Myb/SANT-like DNA-binding domain-containing protein 4 (MSANTD4), Homo sapiens

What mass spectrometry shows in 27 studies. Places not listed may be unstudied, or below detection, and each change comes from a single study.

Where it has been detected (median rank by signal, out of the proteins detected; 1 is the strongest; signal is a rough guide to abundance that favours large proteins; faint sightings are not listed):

* hepatocytes — rank 2300 of 5200 (1 study)
* MAST109 cells — rank 5200 of 8700 (1 study)
* U2OS cells — rank 5200 of 8000 (1 study)
* SW620 cells — rank 5400 of 7900 (1 study)
* SH-SY5Y cells — rank 5800 of 8700 (1 study)
* SEM cells — rank 5700 of 8100 (1 study)

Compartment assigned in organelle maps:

* nucleus — NCI-H1568 cells, NCI-H1975 cells, NCI-H2009 cells, NCI-H727 cells, iNeurons

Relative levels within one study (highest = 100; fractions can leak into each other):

* BT-20 cells 100, CAL-51 cells 99, T47D cells 97, SUM149PT cells 88, down to MCF7 cells 50
* fractions of neural stem cells: nucleus 100, whole 33, cytosol 21

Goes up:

* EBV infection (2 days) vs uninfected [primary B cells isolated from human peripheral blood and cultured]: 1.8× (n=3)
* Torin plus CK2 inhibitor vs Torin alone [cultured human cells (FamC set)]: 1.4× (n=4)
* Torin plus ATR inhibitor vs Torin alone [cultured human cells (FamC set)]: 1.6× (n=4)
* chronic heat stress 39 °C for 1 day vs 37 °C, wild type [human HEK293T cells]: 2.1× (n=3)
* MG132 (from 2 h after infection) vs no MG132, in vaccinia virus infection at 12 h [human HFFF-TERT fibroblasts]: 2.1× (n=3)
* 8 uM Bortezomib (4 h) vs untreated, senescent cells [human IMR90 lung fibroblasts]: 1.5× (n=4)
* day 1 vs day 0 of neuronal differentiation [H9 human embryonic stem cells differentiating into induced neurons by NGN2 induction]: 2× (n=2)
* day 2 vs day 0 of neuronal differentiation [H9 human embryonic stem cells differentiating into induced neurons by NGN2 induction]: 1.8× (n=2)
* day 4 vs day 0 of neuronal differentiation [H9 human embryonic stem cells differentiating into induced neurons by NGN2 induction]: 3.3× (n=2)
* day 6 vs day 0 of neuronal differentiation [H9 human embryonic stem cells differentiating into induced neurons by NGN2 induction]: 4.1× (n=2); this study has 3 more such comparisons
* day 3 of neuronal differentiation vs undifferentiated iPSCs [human KOLF2.1J iPSCs differentiated into neurons in culture]: 6.7× (n=5)
* day 7 of neuronal differentiation vs undifferentiated iPSCs [human KOLF2.1J iPSCs differentiated into neurons in culture]: 11× (n=5)
* day 10 of neuronal differentiation vs undifferentiated iPSCs [human KOLF2.1J iPSCs differentiated into neurons in culture]: 8.2× (n=5)
* day 14 of neuronal differentiation vs undifferentiated iPSCs [human KOLF2.1J iPSCs differentiated into neurons in culture]: 6.1× (n=5)
* day 21 of neuronal differentiation vs undifferentiated iPSCs [human KOLF2.1J iPSCs differentiated into neurons in culture]: 7.6× (n=5)
* vvDD-IL15 vaccinia virus infection vs mock [human PANC-1 pancreatic carcinoma cells]: 1.4× (n=4)

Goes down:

* day 3 vs day 0 of neuronal induction, 2D culture [human ReNcell neural stem cells differentiated into neurons]: 1.6× (n=2)
* day 8 vs day 0 of neuronal induction, 2D culture [human ReNcell neural stem cells differentiated into neurons]: 1.6× (n=2)
* day 18 vs day 0 of neuronal induction, 2D culture [human ReNcell neural stem cells differentiated into neurons]: 2× (n=2)
* day 18 vs day 0 of neuronal induction, 3D culture [human ReNcell neural stem cells differentiated into neurons]: 1.9× (n=2)
* differentiation for 10 days vs undifferentiated, wild type [human SH-SY5Y neuroblastoma cells]: 1.8× (n=3)

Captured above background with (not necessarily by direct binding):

* PLK1-3HA pull-down vs control pull-down [anti-HA pull-downs from human cultured cells arrested in mitosis with nocodazole and treated with BI-2536]: 11× (n=6)
* guanidine-extracted ECM-enriched fraction vs tissue lysis buffer soluble fraction [engineered vascular tissues (fibrin-based 3D hydrogels) from primary human aortic smooth muscle cells, deglycosylated]: quantified only in GuHCl ECM (n=7)
* anti-ZNF768 antibody pull-down vs anti-Pes1 control antibody pull-down [anti-immunoprecipitates from human Raji cells]: quantified only in Raji ZNF768 IP (n=3)
* TurboID-TRIM52 pull-down vs TurboID-EGFP pull-down, both with epoxomicin [streptavidin pull-downs of biotinylated proteins from human RKO cells expressing TurboID-TRIM52 vs streptavidin pull-downs of biotinylated proteins from human RKO cells expressing TurboID-EGFP]: 2.9× (n=3)
* anti-ZNF768 antibody pull-down vs anti-Pes1 control antibody pull-down [anti-immunoprecipitates from human U2OS cells]: quantified only in U2OS ZNF768 IP (n=3)
* anti-SUMO2/3 IP vs control IgG IP, in wild-type cells [immunoprecipitates from human U2OS cells]: quantified only in WT SUMO2/3 IP (n=3)
* anti-SUMO2/3 IP vs control IgG IP, in SENP3 knockout cells [immunoprecipitates from human U2OS cells]: quantified only in KO SUMO2/3 IP (n=3)

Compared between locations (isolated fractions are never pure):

* nuclear fraction vs cytoplasmic fraction [Homo sapiens HEK293F cells]: quantified only in nucleus input (n=4)
* nucleus vs whole cell input [human neural stem cells]: 2.9× higher (n=4)
* nucleus vs cytosol [human neural stem cells]: 4.4× higher (n=4)

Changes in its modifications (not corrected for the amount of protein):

* S106 phosphorylation (Q8NCY6): copanlisib plus subasumstat (24 h) vs vehicle control (24 h) [human pancreatic ductal adenocarcinoma cells]: 1.8× higher (n=3)
* S152 phosphorylation (Q8NCY6): copanlisib plus subasumstat (24 h) vs vehicle control (24 h) [human pancreatic ductal adenocarcinoma cells]: 2.1× higher (n=3)
* S152 phosphorylation (Q8NCY6): insulin (10 nM, 15 min) vs unstimulated [human SH-SY5Y neuroblastoma cells, serum-starved for 4 h]: 1.8× higher (n=5)